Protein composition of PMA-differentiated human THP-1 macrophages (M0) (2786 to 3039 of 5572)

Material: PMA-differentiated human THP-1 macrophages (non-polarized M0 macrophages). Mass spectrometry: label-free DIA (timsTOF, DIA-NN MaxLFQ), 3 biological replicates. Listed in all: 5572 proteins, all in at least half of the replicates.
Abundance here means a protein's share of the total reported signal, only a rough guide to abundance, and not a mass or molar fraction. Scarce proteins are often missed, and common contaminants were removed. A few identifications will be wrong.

rank	gene	accession	protein	share (ppm)	found in
2786	RELA	Q04206	Transcription factor p65	35	3/3
2787	ACSF3	Q4G176	Malonate--CoA ligase ACSF3, mitochondrial	35	3/3
2788	GMPPB	Q9Y5P6	Mannose-1-phosphate guanylyltransferase catalytic subunit beta	35	3/3
2789	VPS33B	Q9H267	Vacuolar protein sorting-associated protein 33B	35	3/3
2790	PITHD1	Q9GZP4	PITH domain-containing protein 1	35	3/3
2791	NUP35	Q8NFH5	Nucleoporin NUP35	34	3/3
2792	DDX52	Q9Y2R4	Probable ATP-dependent RNA helicase DDX52	34	3/3
2793	RASSF2	P50749	Ras association domain-containing protein 2	34	3/3
2794	SMCHD1	A6NHR9	Structural maintenance of chromosomes flexible hinge domain-containing protein 1	34	3/3
2795	RPS6KA3	P51812	Ribosomal protein S6 kinase alpha-3	34	3/3
2796	NT5C2	P49902	Cytosolic purine 5'-nucleotidase	34	3/3
2797	CD40	P25942	Tumor necrosis factor receptor superfamily member 5	34	3/3
2798	WDR70	Q9NW82	WD repeat-containing protein 70	34	3/3
2799	CPNE2	Q96FN4	Copine-2	34	3/3
2800	SPI1	P17947	Transcription factor PU.1	34	3/3
2801	TLN2	Q9Y4G6	Talin-2	34	3/3
2802	ATP11A	P98196	Phospholipid-transporting ATPase IH	34	3/3
2803	MGAT1	P26572	Alpha-1,3-mannosyl-glycoprotein 2-beta-N-acetylglucosaminyltransferase	34	3/3
2804	COG7	P83436	Conserved oligomeric Golgi complex subunit 7	34	3/3
2805	PIGU	Q9H490	GPI-anchor transamidase component PIGU	34	3/3
2806	DBR1	Q9UK59	Lariat debranching enzyme	34	3/3
2807	DCTN4	Q9UJW0	Dynactin subunit 4	34	3/3
2808	STAM	Q92783	Signal transducing adapter molecule 1	34	3/3
2809	NMI	Q13287	N-myc-interactor	34	3/3
2810	RPIA	P49247	Ribose-5-phosphate isomerase	34	3/3
2811	SLC7A8	Q9UHI5	Large neutral amino acids transporter small subunit 2	34	3/3
2812	TBC1D13	Q9NVG8	TBC1 domain family member 13	34	3/3
2813	HEATR3	Q7Z4Q2	HEAT repeat-containing protein 3	34	3/3
2814	GOPC	Q9HD26	Golgi-associated PDZ and coiled-coil motif-containing protein	34	3/3
2815	MTIF3	Q9H2K0	Translation initiation factor IF-3, mitochondrial	34	3/3
2816	MAPKAPK5	Q8IW41	MAP kinase-activated protein kinase 5	34	2/3
2817	NR3C1	P04150	Glucocorticoid receptor	34	3/3
2818	MPP1	Q00013	55 kDa erythrocyte membrane protein	34	3/3
2819	CLCC1	Q96S66	Chloride channel CLIC-like protein 1	34	3/3
2820	ASAP1	Q9ULH1	Arf-GAP with SH3 domain, ANK repeat and PH domain-containing protein 1	34	3/3
2821	CSTF2T	Q9H0L4	Cleavage stimulation factor subunit 2 tau variant	34	3/3
2822	DHODH	Q02127	Dihydroorotate dehydrogenase (quinone), mitochondrial	34	3/3
2823	CRELD1	Q96HD1	Protein disulfide isomerase CRELD1	34	3/3
2824	COG4	Q9H9E3	Conserved oligomeric Golgi complex subunit 4	34	3/3
2825	SLC1A4	P43007	Neutral amino acid transporter A	34	3/3
2826	CRAT	P43155	Carnitine O-acetyltransferase	34	3/3
2827	MOB4	Q9Y3A3	MOB-like protein phocein	34	3/3
2828	STX8	Q9UNK0	Syntaxin-8	33	3/3
2829	CDC23	Q9UJX2	Cell division cycle protein 23 homolog	33	3/3
2830	PPP6R1	Q9UPN7	Serine/threonine-protein phosphatase 6 regulatory subunit 1	33	3/3
2831	NUDCD2	Q8WVJ2	NudC domain-containing protein 2	33	3/3
2832	STAMBP	O95630	STAM-binding protein	33	3/3
2833	COL6A2	P12110	Collagen alpha-2(VI) chain	33	3/3
2834	FAHD2A	Q96GK7	Oxaloacetate tautomerase FAHD2A, mitochondrial	33	3/3
2835	EPS15	P42566	Epidermal growth factor receptor substrate 15	33	3/3
2836	GNG7	O60262	Guanine nucleotide-binding protein G(I)/G(S)/G(O) subunit gamma-7	33	3/3
2837	UQCC2	Q9BRT2	Ubiquinol-cytochrome c reductase complex assembly factor 2	33	3/3
2838	ARHGAP17	Q68EM7	Rho GTPase-activating protein 17	33	3/3
2839	SIN3A	Q96ST3	Paired amphipathic helix protein Sin3a	33	3/3
2840	EXOSC4	Q9NPD3	Exosome complex component RRP41	33	3/3
2841	FAM120A	Q9NZB2	Constitutive coactivator of PPAR-gamma-like protein 1	33	3/3
2842	RRP12	Q5JTH9	RRP12-like protein	33	3/3
2843	SLC33A1	O00400	Acetyl-coenzyme A transporter 1	33	3/3
2844	ABCB8	Q9NUT2	Mitochondrial potassium channel ATP-binding subunit	33	3/3
2845	RPL26	P61254	Large ribosomal subunit protein uL24	33	3/3
2846	TRMT1	Q9NXH9	tRNA (guanine(26)-N(2))-dimethyltransferase	33	3/3
2847	IMPDH1	P20839	Inosine-5'-monophosphate dehydrogenase 1	33	3/3
2848	AP3S2	P59780	AP-3 complex subunit sigma-2	33	3/3
2849	PSPH	P78330	Phosphoserine phosphatase	33	3/3
2850	NUP50	Q9UKX7	Nuclear pore complex protein Nup50	33	3/3
2851	MSRB2	Q9Y3D2	Methionine-R-sulfoxide reductase B2, mitochondrial	33	3/3
2852	MCM7	P33993	DNA replication licensing factor MCM7	33	3/3
2853	SLC15A3	Q8IY34	Solute carrier family 15 member 3	33	3/3
2854	XPO5	Q9HAV4	Exportin-5	33	3/3
2855	DHCR7	Q9UBM7	7-dehydrocholesterol reductase	33	3/3
2856	MCM4	P33991	DNA replication licensing factor MCM4	33	3/3
2857	BCS1L	Q9Y276	Mitochondrial chaperone BCS1	33	3/3
2858	TNPO3	Q9Y5L0	Transportin-3	33	3/3
2859	NOC2L	Q9Y3T9	Nucleolar complex protein 2 homolog	33	3/3
2860	WASH6P	Q9NQA3	WAS protein family homolog 6	33	3/3
2861	NCK1	P16333	SH2/SH3 adapter protein NCK1	33	3/3
2862	CHAMP1	Q96JM3	Chromosome alignment-maintaining phosphoprotein 1	33	3/3
2863	CDK6	Q00534	Cyclin-dependent kinase 6	33	3/3
2864	DPY19L1	Q2PZI1	Protein C-mannosyl-transferase DPY19L1	33	3/3
2865	CUL4B	Q13620	Cullin-4B	33	3/3
2866	NDUFB6	O95139	NADH dehydrogenase [ubiquinone] 1 beta subcomplex subunit 6	33	3/3
2867	PRAM1	Q96QH2	PML-RARA-regulated adapter molecule 1	33	3/3
2868	DECR2	Q9NUI1	Peroxisomal 2,4-dienoyl-CoA reductase [(3E)-enoyl-CoA-producing]	33	3/3
2869	KLC4	Q9NSK0	Kinesin light chain 4	33	3/3
2870	GTF2B	Q00403	Transcription initiation factor IIB	33	3/3
2871	TBCD	Q9BTW9	Tubulin-specific chaperone D	33	3/3
2872	ATF6B	Q99941	Cyclic AMP-dependent transcription factor ATF-6 beta	33	3/3
2873	HBS1L	Q9Y450	HBS1-like protein	33	3/3
2874	SMPD4	Q9NXE4	Sphingomyelin phosphodiesterase 4	33	3/3
2875	SYNJ2BP	P57105	Synaptojanin-2-binding protein	33	3/3
2876	MRPL3	P09001	Large ribosomal subunit protein uL3m	32	3/3
2877	SPTAN1	Q13813	Spectrin alpha chain, non-erythrocytic 1	32	3/3
2878	THOC3	Q96J01	THO complex subunit 3	32	3/3
2879	IAH1	Q2TAA2	Isoamyl acetate-hydrolyzing esterase 1 homolog	32	3/3
2880	TSC2	P49815	Tuberin	32	3/3
2881	ARMC8	Q8IUR7	Armadillo repeat-containing protein 8	32	3/3
2882	PMVK	Q15126	Phosphomevalonate kinase	32	3/3
2883	SDS	P20132	L-serine dehydratase/L-threonine deaminase	32	3/3
2884	GTF3C1	Q12789	General transcription factor 3C polypeptide 1	32	3/3
2885	GOLIM4	O00461	Golgi integral membrane protein 4	32	3/3
2886	MMGT1	Q8N4V1	ER membrane protein complex subunit 5	32	3/3
2887	MICU1	Q9BPX6	Calcium uptake protein 1, mitochondrial	32	3/3
2888	MCM6	Q14566	DNA replication licensing factor MCM6	32	3/3
2889	AGL	P35573	Glycogen debranching enzyme	32	3/3
2890	CAPN7	Q9Y6W3	Calpain-7	32	3/3
2891	NXF1	Q9UBU9	Nuclear RNA export factor 1	32	3/3
2892	POGZ	Q7Z3K3	Pogo transposable element with ZNF domain	32	3/3
2893	NUMA1	Q14980	Nuclear mitotic apparatus protein 1	32	3/3
2894	GPC4	O75487	Glypican-4	32	3/3
2895	TNFAIP8L3	Q5GJ75	Tumor necrosis factor alpha-induced protein 8-like protein 3	32	3/3
2896	GATAD2A	Q86YP4	Transcriptional repressor p66-alpha	32	3/3
2897	SEH1L	Q96EE3	Nucleoporin SEH1	32	3/3
2898	SYNGR1	O43759	Synaptogyrin-1	32	3/3
2899	TMEM192	Q8IY95	Transmembrane protein 192	32	3/3
2900	TIMM22	Q9Y584	Mitochondrial import inner membrane translocase subunit Tim22	32	3/3
2901	RBM15	Q96T37	RNA-binding protein 15	32	3/3
2902	FAM114A2	Q9NRY5	Protein FAM114A2	32	3/3
2903	POLR1D	P0DPB6	DNA-directed RNA polymerases I and III subunit RPAC2	32	3/3
2904	LYRM4	Q9HD34	LYR motif-containing protein 4	32	3/3
2905	ITGAL	P20701	Integrin alpha-L	32	3/3
2906	DDA1	Q9BW61	DET1- and DDB1-associated protein 1	32	3/3
2907	TBC1D23	Q9NUY8	TBC1 domain family member 23	32	3/3
2908	SAP30BP	Q9UHR5	SAP30-binding protein	32	3/3
2909	ARHGAP30	Q7Z6I6	Rho GTPase-activating protein 30	32	3/3
2910	XRCC1	P18887	DNA repair protein XRCC1	32	3/3
2911	NTPCR	Q9BSD7	Cancer-related nucleoside-triphosphatase	32	3/3
2912	GOLGA5	Q8TBA6	Golgin subfamily A member 5	32	3/3
2913	ATP2A3	Q93084	Sarcoplasmic/endoplasmic reticulum calcium ATPase 3	32	3/3
2914	BAG4	O95429	BAG family molecular chaperone regulator 4	32	2/3
2915	MCAT	Q8IVS2	Malonyl-CoA-acyl carrier protein transacylase, mitochondrial	32	3/3
2916	PARN	O95453	Poly(A)-specific ribonuclease PARN	32	3/3
2917	ARAP1	Q96P48	Arf-GAP with Rho-GAP domain, ANK repeat and PH domain-containing protein 1	32	3/3
2918	RAD21	O60216	Double-strand-break repair protein rad21 homolog	31	3/3
2919	ASF1A	Q9Y294	Histone chaperone ASF1A	31	3/3
2920	LDAH	Q9H6V9	Lipid droplet-associated hydrolase	31	3/3
2921	LPXN	O60711	Leupaxin	31	3/3
2922	MAPK13	O15264	Mitogen-activated protein kinase 13	31	3/3
2923	TERF2IP	Q9NYB0	Telomeric repeat-binding factor 2-interacting protein 1	31	3/3
2924	PDCD11	Q14690	Protein RRP5 homolog	31	3/3
2925	XPO4	Q9C0E2	Exportin-4	31	3/3
2926	LARP7	Q4G0J3	La-related protein 7	31	3/3
2927	PFKFB4	Q16877	6-phosphofructo-2-kinase/fructose-2,6-bisphosphatase 4	31	3/3
2928	ZNF579	Q8NAF0	Zinc finger protein 579	31	3/3
2929	PCTP	Q9UKL6	Phosphatidylcholine transfer protein	31	3/3
2930	GDE1	Q9NZC3	Glycerophosphodiester phosphodiesterase 1	31	3/3
2931	PUM3	Q15397	Pumilio homolog 3	31	3/3
2932	SLK	Q9H2G2	STE20-like serine/threonine-protein kinase	31	3/3
2933	PDLIM5	Q96HC4	PDZ and LIM domain protein 5	31	3/3
2934	CRYL1	Q9Y2S2	Lambda-crystallin homolog	31	3/3
2935	PGPEP1	Q9NXJ5	Pyroglutamyl-peptidase 1	31	3/3
2936	UQCC1	Q9NVA1	Ubiquinol-cytochrome c reductase complex assembly factor 1	31	3/3
2937	MAP3K4	Q9Y6R4	Mitogen-activated protein kinase kinase kinase 4	31	3/3
2938	ATP7A	Q04656	Copper-transporting ATPase 1	31	3/3
2939	AK6	Q9Y3D8	Adenylate kinase isoenzyme 6	31	3/3
2940	DHX29	Q7Z478	ATP-dependent RNA helicase DHX29	31	3/3
2941	COQ5	Q5HYK3	2-methoxy-6-polyprenyl-1,4-benzoquinol methylase, mitochondrial	31	3/3
2942	PAXX	Q9BUH6	Protein PAXX	31	3/3
2943	FLOT1	O75955	Flotillin-1	31	3/3
2944	ERLEC1	Q96DZ1	Endoplasmic reticulum lectin 1	31	3/3
2945	STX16	O14662	Syntaxin-16	31	3/3
2946	LRRC8C	Q8TDW0	Volume-regulated anion channel subunit LRRC8C	31	3/3
2947	DERA	Q9Y315	Deoxyribose-phosphate aldolase	31	3/3
2948	AHCTF1	Q8WYP5	Protein ELYS	31	3/3
2949	TPD52	P55327	Tumor protein D52	31	3/3
2950	DHRS7B	Q6IAN0	Dehydrogenase/reductase SDR family member 7B	31	3/3
2951	RCOR1	Q9UKL0	REST corepressor 1	31	3/3
2952	SCYL1	Q96KG9	N-terminal kinase-like protein	31	3/3
2953	BLOC1S3	Q6QNY0	Biogenesis of lysosome-related organelles complex 1 subunit 3	31	3/3
2954	EXOSC8	Q96B26	Exosome complex component RRP43	31	3/3
2955	PTPRJ	Q12913	Receptor-type tyrosine-protein phosphatase eta	31	3/3
2956	ASCC2	Q9H1I8	Activating signal cointegrator 1 complex subunit 2	31	3/3
2957	NBAS	A2RRP1	NBAS subunit of NRZ tethering complex	31	3/3
2958	RAB3D	O95716	Ras-related protein Rab-3D	31	3/3
2959	GOLM2	Q6P4E1	Protein GOLM2	31	3/3
2960	SERPINB10	P48595	Serpin B10	31	3/3
2961	THOC7	Q6I9Y2	THO complex subunit 7	31	3/3
2962	DNAJC19	Q96DA6	Mitochondrial import inner membrane translocase subunit TIM14	31	3/3
2963	NME3	Q13232	Nucleoside diphosphate kinase 3	31	3/3
2964	DNMT1	P26358	DNA (cytosine-5)-methyltransferase 1	31	3/3
2965	FN3KRP	Q9HA64	Ketosamine-3-kinase	30	3/3
2966	NPM3	O75607	Nucleoplasmin-3	30	3/3
2967	TRABD	Q9H4I3	TraB domain-containing protein	30	3/3
2968	FYTTD1	Q96QD9	UAP56-interacting factor	30	3/3
2969	ALDH4A1	P30038	Delta-1-pyrroline-5-carboxylate dehydrogenase, mitochondrial	30	3/3
2970	CTR9	Q6PD62	RNA polymerase-associated protein CTR9 homolog	30	3/3
2971	UNC13D	Q70J99	Protein unc-13 homolog D	30	3/3
2972	PIP4K2A	P48426	Phosphatidylinositol 5-phosphate 4-kinase type-2 alpha	30	3/3
2973	CUL1	Q13616	Cullin-1	30	3/3
2974	NEMP1	O14524	Nuclear envelope integral membrane protein 1	30	3/3
2975	GTSF1	Q8WW33	Gametocyte-specific factor 1	30	3/3
2976	CFDP1	Q9UEE9	Craniofacial development protein 1	30	3/3
2977	PPAT	Q06203	Amidophosphoribosyltransferase	30	3/3
2978	PAPOLA	P51003	Poly(A) polymerase alpha	30	3/3
2979	MPG	P29372	DNA-3-methyladenine glycosylase	30	3/3
2980	MRPL28	Q13084	Large ribosomal subunit protein bL28m	30	3/3
2981	DNAJC17	Q9NVM6	DnaJ homolog subfamily C member 17	30	3/3
2982	NUMB	P49757	Protein numb homolog	30	3/3
2983	STX3	Q13277	Syntaxin-3	30	3/3
2984	CNOT2	Q9NZN8	CCR4-NOT transcription complex subunit 2	30	3/3
2985	RIC8A	Q9NPQ8	Chaperone Ric-8A	30	3/3
2986	HGH1	Q9BTY7	Protein HGH1 homolog	30	3/3
2987	ADGB	Q8N7X0	Androglobin	30	2/3
2988	BRD4	O60885	Bromodomain-containing protein 4	30	3/3
2989	TRAPPC2L	Q9UL33	Trafficking protein particle complex subunit 2-like protein	30	3/3
2990	CHMP4A	Q9BY43	Charged multivesicular body protein 4a	30	3/3
2991	ABCB10	Q9NRK6	ATP-binding cassette sub-family B member 10, mitochondrial	30	3/3
2992	LAT2	Q9GZY6	Linker for activation of T-cells family member 2	30	3/3
2993	ZCCHC8	Q6NZY4	Zinc finger CCHC domain-containing protein 8	30	3/3
2994	PPP3R1	P63098	Calcineurin subunit B type 1	30	3/3
2995	WARS2	Q9UGM6	Tryptophan--tRNA ligase, mitochondrial	30	3/3
2996	RBBP5	Q15291	Retinoblastoma-binding protein 5	30	3/3
2997	MRPL2	Q5T653	Large ribosomal subunit protein uL2m	30	3/3
2998	BCAR1	P56945	Breast cancer anti-estrogen resistance protein 1	30	3/3
2999	KPNA1	P52294	Importin subunit alpha-5	30	3/3
3000	HELZ	P42694	Probable helicase with zinc finger domain	30	3/3
3001	FDXR	P22570	NADPH:adrenodoxin oxidoreductase, mitochondrial	30	3/3
3002	RBM34	P42696	RNA-binding protein 34	30	3/3
3003	ZFAND3	Q9H8U3	AN1-type zinc finger protein 3	30	3/3
3004	ANKRD44	Q8N8A2	Serine/threonine-protein phosphatase 6 regulatory ankyrin repeat subunit B	30	3/3
3005	ABCF2	Q9UG63	ATP-binding cassette sub-family F member 2	30	3/3
3006	YTHDF3	Q7Z739	YTH domain-containing family protein 3	30	3/3
3007	KYAT3	Q6YP21	Kynurenine--oxoglutarate transaminase 3	30	3/3
3008	PTDSS1	P48651	Phosphatidylserine synthase 1	30	3/3
3009	MMUT	P22033	Methylmalonyl-CoA mutase, mitochondrial	30	3/3
3010	GTF3C2	Q8WUA4	General transcription factor 3C polypeptide 2	30	3/3
3011	C8orf82	Q6P1X6	UPF0598 protein C8orf82	30	3/3
3012	ARFGEF2	Q9Y6D5	Brefeldin A-inhibited guanine nucleotide-exchange protein 2	30	3/3
3013	SYK	P43405	Tyrosine-protein kinase SYK	30	3/3
3014	NAB2	Q15742	NGFI-A-binding protein 2	30	3/3
3015	MRPL47	Q9HD33	Large ribosomal subunit protein uL29m	30	3/3
3016	OGFOD3	Q6PK18	2-oxoglutarate and iron-dependent oxygenase domain-containing protein 3	30	3/3
3017	APH1B	Q8WW43	Gamma-secretase subunit APH-1B	30	3/3
3018	FBXL18	Q96ME1	F-box/LRR-repeat protein 18	30	3/3
3019	NEK9	Q8TD19	Serine/threonine-protein kinase Nek9	30	3/3
3020	LARP4	Q71RC2	La-related protein 4	30	3/3
3021	RBMS1	P29558	RNA-binding motif, single-stranded-interacting protein 1	30	3/3
3022	MRE11	P49959	Double-strand break repair protein MRE11	30	3/3
3023	MRPL55	Q7Z7F7	Large ribosomal subunit protein mL55	30	3/3
3024	MRPL46	Q9H2W6	Large ribosomal subunit protein mL46	30	3/3
3025	GOLGA4	Q13439	Golgin subfamily A member 4	30	3/3
3026	TANC1	Q9C0D5	Protein TANC1	30	2/3
3027	TUBGCP2	Q9BSJ2	Gamma-tubulin complex component 2	29	3/3
3028	EXOSC10	Q01780	Exosome complex component 10	29	3/3
3029	COG1	Q8WTW3	Conserved oligomeric Golgi complex subunit 1	29	3/3
3030	DDX41	Q9UJV9	Probable ATP-dependent RNA helicase DDX41	29	3/3
3031	TRMT5	Q32P41	tRNA (guanine(37)-N(1))-methyltransferase	29	3/3
3032	ASPSCR1	Q9BZE9	Tether containing UBX domain for GLUT4	29	3/3
3033	VPS26B	Q4G0F5	Vacuolar protein sorting-associated protein 26B	29	3/3
3034	CHCHD2	Q9Y6H1	Coiled-coil-helix-coiled-coil-helix domain-containing protein 2	29	3/3
3035	MTHFS	P49914	5-formyltetrahydrofolate cyclo-ligase	29	3/3
3036	ATP6V0A2	Q9Y487	V-type proton ATPase 116 kDa subunit a 2	29	3/3
3037	UBE2J1	Q9Y385	Ubiquitin-conjugating enzyme E2 J1	29	3/3
3038	GNB4	Q9HAV0	Guanine nucleotide-binding protein subunit beta-4	29	3/3
3039	POLR1A	O95602	DNA-directed RNA polymerase I subunit RPA1	29	3/3